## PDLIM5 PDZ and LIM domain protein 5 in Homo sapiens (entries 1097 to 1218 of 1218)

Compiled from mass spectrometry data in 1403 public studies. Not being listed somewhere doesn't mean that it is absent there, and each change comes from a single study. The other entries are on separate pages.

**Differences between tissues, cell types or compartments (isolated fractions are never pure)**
* Homo sapiens | embryonal carcinoma cells vs foreskin fibroblasts | 2.7-fold lower (n=3)
* Homo sapiens A549 cells | late vs early endosomes, infected without amphotericin B | 1.6-fold lower (n=3)
* guanidine-HCl extracts of thoracic aortic aneurysm tissue from patients | anion exchange late peak vs protein extract | 2.4-fold lower (n=4)
* Homo sapiens | blood outgrowth endothelial cells vs umbilical vein endothelial cells, both untreated | 1.9-fold higher (n=3)
* Homo sapiens CD4+ T cells | nucleus vs cytosol, resting cells | 4.2-fold lower (n=3)
* Homo sapiens CD4+ T cells | membrane/organelle fraction vs cytosol, resting cells | 3.1-fold lower (n=3)
* cortical brain tissue of healthy adult humans | isolated cerebral vessels vs bulk cortical tissue | 2.3-fold higher (n=4)
* Homo sapiens cultured cells | nucleus vs cytoplasm in mock-infected cells | 4.5-fold lower (n=4)
* laser-capture microdissected formalin-fixed lung tissue from humans | epithelium overlying fibroblastic foci vs IPF alveoli | 7.7-fold higher (n=11)
* laser-capture microdissected formalin-fixed lung tissue from humans | fibroblastic foci vs IPF alveoli | 46-fold higher (n=12)
* Homo sapiens | fibroblasts vs iPSCs | 2-fold higher (n=3)
* Homo sapiens | foreskin fibroblasts vs H9 embryonic stem cells | 2.2-fold higher (n=3)
* Homo sapiens | foreskin fibroblasts vs HS980 embryonic stem cells | 1.8-fold higher (n=3)
* Homo sapiens foreskin fibroblasts | nuclear vs cytoplasmic fraction, mock-infected | 7.7-fold lower (n=3)
* Homo sapiens | tumor cell regions vs cancer-associated fibroblast regions | 4.2-fold lower (n=3)
* Homo sapiens | HCT116 vs HCT15 cells, both with BSA vehicle | 1.6-fold higher (n=6)
* human HEK293T cells expressing cleavable epitope-tagged SEC61b | microsomes vs cell lysate | 1.5-fold lower (n=3)
* Homo sapiens | HepG2 cells vs PH5CH hepatocytes | 1.5-fold lower (n=3)
* Homo sapiens | HLE cells vs PH5CH hepatocytes | 2.3-fold lower (n=3)
* Homo sapiens | HT-29 cells vs iPSCs | 2.1-fold higher (n=3)
* Homo sapiens | Huh-7 Lunet hepatoma cells vs HEK293 cells | 6-fold higher (n=4)
* Homo sapiens | HUVECs vs iPSCs | 6.9-fold higher (n=3)
* Homo sapiens | KURAMOCHI vs OVSAHO cells | 5.3-fold higher (n=6)
* Homo sapiens | KURAMOCHI vs NIHOVCAR3 cells | 2.9-fold higher (n=6)
* Homo sapiens | KURAMOCHI vs CAOV3 cells | 5.5-fold higher (n=6)
* laser-microdissected formalin-fixed paraffin-embedded lung sections from people with idiopathic pulmonary fibrosis | blood vessels vs alveoli | 4.4-fold higher (n=3)
* Homo sapiens | MCF-7 vs HEK293 cells | 1.7-fold lower (n=3)
* extracellular vesicles from human MDA-MB-231 breast cancer cells | MoVes vs small EVs | 1.6-fold higher (n=3)
* human neural stem cells | nucleus vs whole cell input | 2.2-fold lower (n=4)
* human neural stem cells | nucleus vs cytosol | 2.7-fold lower (n=4)
* Homo sapiens | hSYN1::dTomato+ neurons vs SOX2::EGFP+ progenitors at day 40 | 3.8-fold lower (n=3)
* Homo sapiens | hSYN1::dTomato+ neurons vs SOX2::EGFP+ progenitors at day 60 | 2.2-fold lower (n=3)
* Homo sapiens | hSYN1::dTomato+ neurons vs SOX2::EGFP+ progenitors at day 90 | 2.3-fold lower (n=3)
* Homo sapiens | hSYN1::dTomato+ neurons vs SOX2::EGFP+ progenitors at day 120 | 1.6-fold lower (n=3)
* Homo sapiens | stroma vs tumor epithelium | 3.8-fold higher (n=15)
* Homo sapiens | PC3 vs 22RV1 cells, both vehicle controls in full medium | 2-fold higher (n=2)
* Homo sapiens | RKO cells vs iPSCs | 2.5-fold lower (n=3)
* human SW480 colorectal cancer cells | small extracellular vesicles vs cell lysate | 2.3-fold higher (n=3)
* human SW480 colorectal cancer cells | large extracellular vesicles vs cell lysate | 2.9-fold higher (n=3)
* human SW480 colorectal cancer cells | small membrane-bound remnants vs cell lysate | 1.6-fold higher (n=3)
* human SW620 colorectal cancer cells | small extracellular vesicles vs cell lysate | 2.3-fold higher (n=3)
* human SW620 colorectal cancer cells | large extracellular vesicles vs cell lysate | 2.6-fold higher (n=3)
* Homo sapiens | fibroblast-like synoviocytes vs mesenchymal stromal cells | 2.5-fold lower (n=5)
* Homo sapiens trophectoderm stem cells | extruded nanovesicles vs whole cell lysate | 2.7-fold lower (n=5)
* Homo sapiens trophectoderm stem cells | extracellular vesicles vs whole cell lysate | 3-fold lower (n=6)

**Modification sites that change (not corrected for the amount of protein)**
* K415 acetylation (Q96HC4): human HAP1 cells | MS-275 (3 µM, 24 h) vs untreated | 1.4-fold higher (n=3)
* S111 phosphorylation (Q96HC4): human 5637 bladder cancer cells | hypoxia and glucose deprivation vs normoxia and glucose-replete | 2.4-fold lower (n=3)
* S111 phosphorylation (Q96HC4): human cardiac myocytes (HCM) in culture | 10% serum (10 min) vs untreated | 2-fold lower (n=4)
* S111 phosphorylation (Q96HC4): human HCT116 cells | Salmonella infection (30 min) vs uninfected | 2.8-fold lower (n=3)
* S111 phosphorylation (Q96HC4): human HCT116 cells | Salmonella infection (2 h) vs uninfected | 2.1-fold lower (n=3)
* S111 phosphorylation (Q96HC4): differentiated human SGBS adipocytes at day 12 | 2 µM rosiglitazone vs solvent control | 1.8-fold lower (n=4)
* S111 phosphorylation (Q96HC4): differentiated human SGBS adipocytes at day 12 vs human SGBS preadipocytes | differentiated adipocytes (solvent) vs preadipocytes | 2-fold higher (n=4)
* S111 phosphorylation (Q96HC4): human skin-derived mast cells cultured from skin | SCF (8 min) vs untreated | 2.2-fold lower (n=3)
* S111 phosphorylation (Q96HC4): human skin-derived mast cells cultured from skin | SCF (30 min) vs untreated | 1.6-fold lower (n=3)
* S111 phosphorylation (Q96HC4): human skin-derived mast cells cultured from foreskin tissue | SCF (8 min) vs untreated | 2.2-fold lower (n=3)
* S111 phosphorylation (Q96HC4): human skin-derived mast cells cultured from foreskin tissue | SCF (30 min) vs untreated | 1.6-fold lower (n=3)
* S111 phosphorylation (Q96HC4): human pluripotent stem cells differentiating into cerebral organoids | 8 days vs 0 min of differentiation | 1.8-fold higher (n=4)
* S111 phosphorylation (Q96HC4): human SW-480 colorectal adenocarcinoma cells | LB-100 (4 µM, 12 h) vs untreated | 2.9-fold higher (n=4)
* S111 phosphorylation (Q96HC4): human U251 glioblastoma cells | 10 µM ALGERNON (72 h) vs untreated | 2.8-fold higher (n=4)
* S115 phosphorylation (Q96HC4): human MIA PaCa-2 cells | 10% serum (10 min) vs untreated | 63-fold lower (n=4)
* S134 phosphorylation (Q96HC4): human BL-2 Burkitt lymphoma cells | 30 min anti-IgM stimulation vs unstimulated, both with DMSO solvent | 1.6-fold higher (n=2)
* S134 phosphorylation (Q96HC4): human DLD-1 cells | 10% serum (10 min) vs untreated | 21-fold higher (n=4)
* S134 phosphorylation (Q96HC4): human ML-1 cells | 10% serum (10 min) vs untreated | 2.2-fold higher (n=4)
* S134 phosphorylation (Q96HC4): human OVCAR5 ovarian cancer cells | cisplatin for 24 h vs untreated, V5-CT45 cells | 2.9-fold higher (n=4)
* S134 phosphorylation (Q96HC4): human PANC-1 pancreatic carcinoma cells | vvDD-IL2 vaccinia virus infection vs mock | 1.6-fold higher (n=4)
* S137 phosphorylation (Q96HC4): human cardiac myocytes (HCM) in culture | 10% serum (10 min) vs untreated | 2-fold higher (n=4)
* S137 phosphorylation (Q96HC4): human DLD-1 cells | 10% serum (10 min) vs untreated | 1.5-fold higher (n=4)
* S137 phosphorylation (Q96HC4): human HCT116 cells | Salmonella infection (30 min) vs uninfected | 2.4-fold lower (n=3)
* S137 phosphorylation (Q96HC4): human HCT116 cells | Salmonella infection (2 h) vs uninfected | 2.6-fold lower (n=3)
* S137 phosphorylation (Q96HC4): human MIA PaCa-2 pancreatic cancer cells | MRTX1257 (24 h) vs DMSO | 1.9-fold lower (n=4)
* S137 phosphorylation (Q96HC4): human ML-1 cells | 10% serum (10 min) vs untreated | 2.1-fold higher (n=4)
* S137 phosphorylation (Q96HC4): human OVCAR5 ovarian cancer cells | cisplatin for 24 h vs untreated, V5-CT45 cells | 2.5-fold higher (n=4)
* S137 phosphorylation (Q96HC4): human SW-480 colorectal adenocarcinoma cells | LB-100 (4 µM, 12 h) vs untreated | 2.1-fold higher (n=4)
* S2 phosphorylation (Q96HC4): human DLD-1 cells | 10% serum (10 min) vs untreated | 10-fold lower (n=4)
* S228 phosphorylation (Q96HC4): human iPSC-derived alveolar epithelial type 2 cells carrying doxycycline-inducible KRAS G12D | doxycycline-induced KRAS G12D vs vehicle | 1.4-fold higher (n=4)
* S228 phosphorylation (Q96HC4): human pluripotent stem cells differentiating into cerebral organoids | 1 day vs 0 min of differentiation | 1.3-fold higher (n=4)
* S228 phosphorylation (Q96HC4): human pluripotent stem cells differentiating into cerebral organoids | 4 days vs 0 min of differentiation | 3.2-fold higher (n=4)
* S228 phosphorylation (Q96HC4): human pluripotent stem cells differentiating into cerebral organoids | 8 days vs 0 min of differentiation | 4.6-fold higher (n=4)
* S309 phosphorylation (Q96HC4): human 59M ovarian cancer cells | CT45 siRNA vs control siRNA, untreated | 2.1-fold higher (n=4)
* S309 phosphorylation (Q96HC4): washed blood platelets from healthy adult volunteers | CRP-XL (10 µg/ml, 5 min) vs resting | 1.9-fold lower (n=5)
* S309 phosphorylation (Q96HC4): human HaCaT cells | 10% serum (10 min) vs untreated | 2.8-fold higher (n=4)
* S309 phosphorylation (Q96HC4): human foreskin fibroblast HFF-1 cells | monkeypox virus infection (24 h) vs mock | 2.5-fold higher (n=5)
* S309 phosphorylation (Q96HC4): human OVCAR5 ovarian cancer cells | cisplatin for 24 h vs untreated, V5-CT45 cells | 3.6-fold higher (n=4)
* S309 phosphorylation (Q96HC4): human RPE1 epithelial cells | DYRK1B-SFB overexpression (doxycycline, 36 h) vs DYRK1B control line | 1.5-fold lower (n=2)
* S309 phosphorylation (Q96HC4): human RPE-1 retinal pigment epithelial cells | kinase-dead DYRK1A(K188R)-SFB vs wild-type DYRK1A-SFB overexpression | 1.7-fold lower (n=4)
* S313 phosphorylation (Q96HC4): washed blood platelets from healthy adult volunteers | CRP-XL (10 µg/ml, 5 min) vs resting | 1.5-fold lower (n=5)
* S313 phosphorylation (Q96HC4): human foreskin fibroblast HFF-1 cells | monkeypox virus infection (24 h) vs mock | 2-fold higher (n=5)
* S313 phosphorylation (Q96HC4): human OVCAR5 ovarian cancer cells | cisplatin for 24 h vs untreated, V5 control cells | 2.1-fold higher (n=4)
* S313 phosphorylation (Q96HC4): human OVCAR5 ovarian cancer cells | cisplatin for 24 h vs untreated, V5-CT45 cells | 2.5-fold higher (n=4)
* S313 phosphorylation (Q96HC4): human PANC-1 pancreatic carcinoma cells | vvDD-IL2 vaccinia virus infection vs mock | 1.3-fold lower (n=4)
* S313 phosphorylation (Q96HC4): human RPE-1 retinal pigment epithelial cells | DYRK1A(WT)-SFB overexpression vs parental | 2.1-fold higher (n=4)
* S313 phosphorylation (Q96HC4): human RPE-1 retinal pigment epithelial cells | kinase-dead DYRK1A(K188R)-SFB vs wild-type DYRK1A-SFB overexpression | 1.9-fold lower (n=4)
* S313 phosphorylation (Q96HC4): human skin-derived mast cells cultured from skin | SCF (8 min) vs untreated | 1.7-fold higher (n=3)
* S313 phosphorylation (Q96HC4): human skin-derived mast cells cultured from skin | SCF (30 min) vs untreated | 1.9-fold higher (n=3)
* S313 phosphorylation (Q96HC4): human skin-derived mast cells cultured from foreskin tissue | SCF (8 min) vs untreated | 1.7-fold higher (n=3)
* S313 phosphorylation (Q96HC4): human skin-derived mast cells cultured from foreskin tissue | SCF (30 min) vs untreated | 1.9-fold higher (n=3)
* S313 phosphorylation (Q96HC4): human U251 glioblastoma cells | 10 µM L41 (72 h) vs untreated | 1.6-fold lower (n=4)
* S313 phosphorylation (Q96HC4): human U251 glioblastoma cells | 10 µM ALGERNON (72 h) vs untreated | 2.5-fold higher (n=4)
* S332 phosphorylation (Q96HC4): human cardiac myocytes (HCM) in culture | 10% serum (10 min) vs untreated | 3-fold higher (n=4)
* S332 phosphorylation (Q96HC4): human DLD-1 cells | 10% serum (10 min) vs untreated | 3.4-fold higher (n=4)
* S360 phosphorylation (Q96HC4): human 5637 bladder cancer cells | hypoxia and glucose deprivation vs normoxia and glucose-replete | 1.6-fold lower (n=3)
* S360 phosphorylation (Q96HC4): human HaCaT cells | 10% serum (10 min) vs untreated | 1.7-fold lower (n=4)
* S360 phosphorylation (Q96HC4): human Jurkat T cells | activation for 6 h vs unstimulated | 1.6-fold higher (n=3)
* S360 phosphorylation (Q96HC4): human Jurkat T cells | activation for 18 h vs unstimulated | 2.1-fold higher (n=3)
* S360 phosphorylation (Q96HC4): human skin-derived mast cells cultured from skin | SCF (30 min) vs untreated | 2.1-fold higher (n=3)
* S360 phosphorylation (Q96HC4): human skin-derived mast cells cultured from foreskin tissue | SCF (30 min) vs untreated | 2.1-fold higher (n=3)
* S360 phosphorylation (Q96HC4): human pluripotent stem cells differentiating into cerebral organoids | 8 days vs 0 min of differentiation | 1.8-fold higher (n=4)
* S362 phosphorylation (Q96HC4): human BL-2 Burkitt lymphoma cells | 30 min anti-IgM stimulation vs unstimulated, both with DMSO solvent | 1.6-fold higher (n=2)
* T110 phosphorylation (Q96HC4): human OVCAR5 ovarian cancer cells | cisplatin for 24 h vs untreated, V5 control cells | 2.9-fold lower (n=4)
* T110 phosphorylation (Q96HC4): differentiated human SGBS adipocytes at day 12 | 2 µM rosiglitazone vs solvent control | 1.6-fold lower (n=4)
* T110 phosphorylation (Q96HC4): differentiated human SGBS adipocytes at day 12 vs human SGBS preadipocytes | differentiated adipocytes (solvent) vs preadipocytes | 2.3-fold higher (n=4)
* T110 phosphorylation (Q96HC4): human pluripotent stem cells differentiating into cerebral organoids | 8 days vs 0 min of differentiation | 1.8-fold higher (n=4)
* T110 phosphorylation (Q96HC4): human U251 glioblastoma cells | 10 µM ALGERNON (72 h) vs untreated | 2.8-fold higher (n=4)
* T208 phosphorylation (Q96HC4): human BT-474 cells | 10% serum (10 min) vs untreated | 3-fold lower (n=4)
* T208 phosphorylation (Q96HC4): human cardiac myocytes (HCM) in culture | 10% serum (10 min) vs untreated | 1.6-fold lower (n=4)
* T208 phosphorylation (Q96HC4): human DLD-1 cells | 10% serum (10 min) vs untreated | 1.9-fold lower (n=4)
* T208 phosphorylation (Q96HC4): human ML-1 cells | 10% serum (10 min) vs untreated | 1.9-fold lower (n=4)
* T208 phosphorylation (Q96HC4): human retinal pigment epithelial cells | okadaic acid vs untreated | 1.5-fold higher (n=3)
* T417 phosphorylation (Q96HC4): human cardiac myocytes (HCM) in culture | 10% serum (10 min) vs untreated | 18-fold higher (n=4)
* T80 phosphorylation (Q96HC4): human cardiac myocytes (HCM) in culture | 10% serum (10 min) vs untreated | 2.3-fold lower (n=4)
* T80 phosphorylation (Q96HC4): human ML-1 cells | 10% serum (10 min) vs untreated | 1.6-fold lower (n=4)
* Y251 phosphotyrosine (Q96HC4): orthotopic xenograft tumours of human HPAF-II pancreatic cancer cells in NSG mice | ETC-159 (56 h) vs vehicle | 1.6-fold higher (n=5)